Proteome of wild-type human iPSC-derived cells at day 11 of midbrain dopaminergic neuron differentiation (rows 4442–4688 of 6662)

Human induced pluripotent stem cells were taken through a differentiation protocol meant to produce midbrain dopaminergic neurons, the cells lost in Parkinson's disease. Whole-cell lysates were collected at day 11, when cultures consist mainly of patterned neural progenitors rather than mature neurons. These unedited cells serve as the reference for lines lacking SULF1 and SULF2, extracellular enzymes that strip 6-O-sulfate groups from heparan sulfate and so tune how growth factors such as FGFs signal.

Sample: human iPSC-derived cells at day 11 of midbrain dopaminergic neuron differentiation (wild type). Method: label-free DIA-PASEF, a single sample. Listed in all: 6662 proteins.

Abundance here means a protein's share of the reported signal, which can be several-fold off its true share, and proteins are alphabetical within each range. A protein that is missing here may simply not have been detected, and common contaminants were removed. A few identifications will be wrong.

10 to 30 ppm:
Gene name,Name
AARS2,"Alanine--tRNA ligase, mitochondrial"
ABCC1,Multidrug resistance-associated protein 1
ACAP2,"Arf-GAP with coiled-coil, ANK repeat and PH domain-containing protein 2"
ADRM1,Proteasomal ubiquitin receptor ADRM1
AFG2A,ATPase family gene 2 protein homolog A
AGA,N(4)-(beta-N-acetylglucosaminyl)-L-asparaginase
AGFG1,Arf-GAP domain and FG repeat-containing protein 1
AGGF1,Angiogenic factor with G patch and FHA domains 1
ALKBH4,Alpha-ketoglutarate-dependent dioxygenase alkB homolog 4
AP3M2,AP-3 complex subunit mu-2
APH1A,Gamma-secretase subunit APH-1A
ARFRP1,ADP-ribosylation factor-related protein 1
ARHGAP18,Rho GTPase-activating protein 18
ARHGEF11,Rho guanine nucleotide exchange factor 11
ARIH2,E3 ubiquitin-protein ligase ARIH2
ARNT,Aryl hydrocarbon receptor nuclear translocator
ASCC1,Activating signal cointegrator 1 complex subunit 1
ASDURF,ASNSD1 upstream open reading frame protein
ASRGL1,Isoaspartyl peptidase/L-asparaginase
ATG101,Autophagy-related protein 101
ATR,Serine/threonine-protein kinase ATR
BCL10,B-cell lymphoma/leukemia 10
BGN,Biglycan
BICD2,Protein bicaudal D homolog 2
BIRC2,Baculoviral IAP repeat-containing protein 2
BORCS7,BLOC-1-related complex subunit 7
BPGM,Bisphosphoglycerate mutase
BUB1B,Mitotic checkpoint serine/threonine-protein kinase BUB1 beta
C17orf75,Protein Njmu-R1
CADM2,Cell adhesion molecule 2
CAMK1,Calcium/calmodulin-dependent protein kinase type 1
CCDC137,Coiled-coil domain-containing protein 137
CCDC9,Coiled-coil domain-containing protein 9
CCNC,Cyclin-C
CCND2,G1/S-specific cyclin-D2
CCNK,Cyclin-K
CDCA8,Borealin
CDK4,Cyclin-dependent kinase 4
CDYL,Chromodomain Y-like protein
CETN2,Centrin-2
CHD3,Chromodomain-helicase-DNA-binding protein 3
CHKB,Choline/ethanolamine kinase
CHML,Rab proteins geranylgeranyltransferase component A 2
CHMP7,Charged multivesicular body protein 7
CLK2,Dual specificity protein kinase CLK2
CNN1,Calponin-1
CNNM3,Metal transporter CNNM3
CNPY4,Protein canopy homolog 4
COQ5,"2-methoxy-6-polyprenyl-1,4-benzoquinol methylase, mitochondrial"
COX19,Cytochrome c oxidase assembly protein COX19
COX7A2L,"Cytochrome c oxidase subunit 7A2-like, mitochondrial"
CRLF3,Cytokine receptor-like factor 3
CUSTOS,Protein CUSTOS
CWC22,Pre-mRNA-splicing factor CWC22 homolog
CYB5R2,NADH-cytochrome b5 reductase 2
DAXX,Death domain-associated protein 6
DCP1B,mRNA-decapping enzyme 1B
DDR1,Epithelial discoidin domain-containing receptor 1
DENND5B,DENN domain-containing protein 5B
DERL2,Derlin-2
DGKZ,Diacylglycerol kinase zeta
DHTKD1,2-oxoadipate dehydrogenase complex component E1
DHX40,Probable ATP-dependent RNA helicase DHX40
DIP2C,Disco-interacting protein 2 homolog C
DNM1,Dynamin-1
DPY19L1,Protein C-mannosyl-transferase DPY19L1
ECM1,Extracellular matrix protein 1
EHD3,EH domain-containing protein 3
EIF4E2,Eukaryotic translation initiation factor 4E type 2
EN1,Homeobox protein engrailed-1
EP400,E1A-binding protein p400
ERGIC3,Endoplasmic reticulum-Golgi intermediate compartment protein 3
FAM193A,Protein FAM193A
FAR1,Fatty acyl-CoA reductase 1
FAT3,Protocadherin Fat 3
FCSK,L-fucose kinase
FGFR1,Fibroblast growth factor receptor 1
FIS1,Mitochondrial fission 1 protein
FLAD1,FAD synthase
GALK1,Galactokinase
GALNT16,Polypeptide N-acetylgalactosaminyltransferase 16
GCC2,GRIP and coiled-coil domain-containing protein 2
GDF15,Growth/differentiation factor 15
GDPD1,Lysophospholipase D GDPD1
GET1,Guided entry of tail-anchored proteins factor 1
GFUS,GDP-L-fucose synthase
GGACT,Gamma-glutamylaminecyclotransferase
GID8,Glucose-induced degradation protein 8 homolog
GLI2,Zinc finger protein GLI2
GOLM1,Golgi membrane protein 1
GOLM2,Protein GOLM2
GORASP1,Golgi reassembly-stacking protein 1
GPKOW,G-patch domain and KOW motifs-containing protein
GSTA4,Glutathione S-transferase A4
GTF2E2,Transcription initiation factor IIE subunit beta
GTPBP10,GTP-binding protein 10
HECW2,E3 ubiquitin-protein ligase HECW2
HEG1,Protein HEG homolog 1
HELZ,Probable helicase with zinc finger domain
HMBOX1,Homeobox-containing protein 1
HOMER1,Homer protein homolog 1
HPCAL1,Hippocalcin-like protein 1
HSCB,Iron-sulfur cluster co-chaperone protein HscB
HSPBP1,Hsp70-binding protein 1
IFT46,Intraflagellar transport protein 46 homolog
IFT70A,Intraflagellar transport protein 70A
IGF1R,Insulin-like growth factor 1 receptor
INPP5F,Phosphatidylinositide phosphatase SAC2
INTS1,Integrator complex subunit 1
INTS14,Integrator complex subunit 14
INTS2,Integrator complex subunit 2
ITFG1,T-cell immunomodulatory protein
ITPR1,"Inositol 1,4,5-trisphosphate-gated calcium channel ITPR1"
JAG1,Protein jagged-1
JPT1,Jupiter microtubule associated homolog 1
KBTBD4,Kelch repeat and BTB domain-containing protein 4
KCTD12,BTB/POZ domain-containing protein KCTD12
KCTD5,BTB/POZ domain-containing protein KCTD5
KRI1,Protein KRI1 homolog
L1RE1,LINE-1 retrotransposable element ORF1 protein
LARGE1,Xylosyl- and glucuronyltransferase LARGE1
LIN54,Protein lin-54 homolog
LSM1,U6 snRNA-associated Sm-like protein LSm1
LTBP1,Latent-transforming growth factor beta-binding protein 1
MALT1,Mucosa-associated lymphoid tissue lymphoma translocation protein 1
MAP2K3,Dual specificity mitogen-activated protein kinase kinase 3
MAPK3,Mitogen-activated protein kinase 3
MAPK9,Mitogen-activated protein kinase 9
MARCHF5,E3 ubiquitin-protein ligase MARCHF5
MAZ,Myc-associated zinc finger protein
MBIP,MAP3K12-binding inhibitory protein 1
MCAT,"Malonyl-CoA-acyl carrier protein transacylase, mitochondrial"
MED29,Mediator of RNA polymerase II transcription subunit 29
MEN1,Menin
MGAT2,"Alpha-1,6-mannosyl-glycoprotein 2-beta-N-acetylglucosaminyltransferase"
MINDY2,Ubiquitin carboxyl-terminal hydrolase MINDY-2
MPHOSPH6,M-phase phosphoprotein 6
MPHOSPH8,M-phase phosphoprotein 8
MRPL13,Large ribosomal subunit protein uL13m
MRPL21,Large ribosomal subunit protein bL21m
MRPL48,Large ribosomal subunit protein mL48
MRPL58,Large ribosomal subunit protein mL62
MRPS14,Small ribosomal subunit protein uS14m
MRPS16,Small ribosomal subunit protein bS16m
MRPS18B,Small ribosomal subunit protein mS40
MTIF2,"Translation initiation factor IF-2, mitochondrial"
MTMR1,Phosphatidylinositol-3-phosphate phosphatase MTMR1
MXRA8,Matrix remodeling-associated protein 8
MYH14,Myosin-14
NAA38,"N-alpha-acetyltransferase 38, NatC auxiliary subunit"
NCS1,Neuronal calcium sensor 1
NDUFAF7,"Protein arginine methyltransferase NDUFAF7, mitochondrial"
NDUFB9,NADH dehydrogenase [ubiquinone] 1 beta subcomplex subunit 9
NEBL,Nebulette
NMRAL1,NmrA-like family domain-containing protein 1
NOTCH3,Neurogenic locus notch homolog protein 3
NUDT12,NAD-capped RNA hydrolase NUDT12
NUF2,Kinetochore protein Nuf2
NUMBL,Numb-like protein
OGFOD1,Prolyl 3-hydroxylase OGFOD1
OIP5,Protein Mis18-beta
PBX1,Pre-B-cell leukemia transcription factor 1
PCDHB5,Protocadherin beta-5
PDRG1,p53 and DNA damage-regulated protein 1
PHACTR2,Phosphatase and actin regulator 2
PHKA1,"Phosphorylase b kinase regulatory subunit alpha, skeletal muscle isoform"
PHLDB2,Pleckstrin homology-like domain family B member 2
PIAS4,E3 SUMO-protein ligase PIAS4
PIGX,"GPI alpha-1,4-mannosyltransferase I, stabilizing subunit"
PKN1,Serine/threonine-protein kinase N1
PLA2G15,Lysosomal phospholipase A and acyltransferase
PLCD4,"1-phosphatidylinositol 4,5-bisphosphate phosphodiesterase delta-4"
PLEKHA8,Pleckstrin homology domain-containing family A member 8
PLEKHF1,Pleckstrin homology domain-containing family F member 1
PLK1,Serine/threonine-protein kinase PLK1
PLXNA1,Plexin-A1
PM20D2,Xaa-Arg dipeptidase
POGLUT2,Protein O-glucosyltransferase 2
POGLUT3,Protein O-glucosyltransferase 3
POLR1E,DNA-directed RNA polymerase I subunit RPA49
POLR2K,"DNA-directed RNA polymerases I, II, and III subunit RPABC4"
POMP,Proteasome maturation protein
PPP2R5A,Serine/threonine-protein phosphatase 2A 56 kDa regulatory subunit alpha isoform
PPP6R1,Serine/threonine-protein phosphatase 6 regulatory subunit 1
PTDSS2,Phosphatidylserine synthase 2
PTGES2,Prostaglandin E synthase 2
PTPN2,Tyrosine-protein phosphatase non-receptor type 2
PTPN9,Tyrosine-protein phosphatase non-receptor type 9
PTPRS,Receptor-type tyrosine-protein phosphatase S
QPCTL,Glutaminyl-peptide cyclotransferase-like protein
QSOX2,Sulfhydryl oxidase 2
RAB4B,Ras-related protein Rab-4B
RALGAPB,Ral GTPase-activating protein subunit beta
RBKS,Ribokinase
RBM19,Probable RNA-binding protein 19
RBM33,RNA-binding protein 33
RERE,Arginine-glutamic acid dipeptide repeats protein
RNF113A,E3 ubiquitin-protein ligase RNF113A
RNGTT,mRNA-capping enzyme
RPRD2,Regulation of nuclear pre-mRNA domain-containing protein 2
RSRC1,Serine/Arginine-related protein 53
RWDD1,RWD domain-containing protein 1
SDK2,Protein sidekick-2
SENP5,Sentrin-specific protease 5
SERINC5,Serine incorporator 5
SIRT1,NAD-dependent protein deacetylase sirtuin-1
SKA1,SKA complex subunit 1
SLC11A2,Natural resistance-associated macrophage protein 2
SLC25A12,"Electrogenic aspartate/glutamate antiporter SLC25A12, mitochondrial"
SLC7A6OS,Probable RNA polymerase II nuclear localization protein SLC7A6OS
SLIT1,Slit homolog 1 protein
SMAD1,Mothers against decapentaplegic homolog 1
SMAP2,Stromal membrane-associated protein 2
SORBS1,Sorbin and SH3 domain-containing protein 1
SPAST,Spastin
STARD9,StAR-related lipid transfer protein 9
SVIL,Supervillin
TANGO6,Transport and Golgi organization protein 6 homolog
TARS2,"Threonine--tRNA ligase, mitochondrial"
TBC1D22B,TBC1 domain family member 22B
TCF12,Transcription factor 12
TEAD1,Transcriptional enhancer factor TEF-1
TENM3,Teneurin-3
TEX264,Testis-expressed protein 264
TFAP4,Transcription factor AP-4
TGFBI,Transforming growth factor-beta-induced protein ig-h3
TIAM1,Rho guanine nucleotide exchange factor TIAM1
TIMM50,Mitochondrial import inner membrane translocase subunit TIM50
TMEM209,Transmembrane protein 209
TRAF6,TNF receptor-associated factor 6
TRMT2A,tRNA (uracil-5-)-methyltransferase homolog A
UBAC1,Ubiquitin-associated domain-containing protein 1
UBR7,Putative E3 ubiquitin-protein ligase UBR7
UQCRH,"Cytochrome b-c1 complex subunit 6, mitochondrial"
USP13,Ubiquitin carboxyl-terminal hydrolase 13
VPS52,Vacuolar protein sorting-associated protein 52 homolog
VPS54,Vacuolar protein sorting-associated protein 54
WDR47,WD repeat-containing protein 47
ZBTB1,Zinc finger and BTB domain-containing protein 1
ZFYVE26,Zinc finger FYVE domain-containing protein 26
ZMAT4,Zinc finger matrin-type protein 4
ZMIZ1,Zinc finger MIZ domain-containing protein 1
ZNF362,Zinc finger protein 362
ZNF48,Zinc finger protein 48
ZNF622,Cytoplasmic 60S subunit biogenesis factor ZNF622
ZSCAN18,Zinc finger and SCAN domain-containing protein 18
ZZZ3,ZZ-type zinc finger-containing protein 3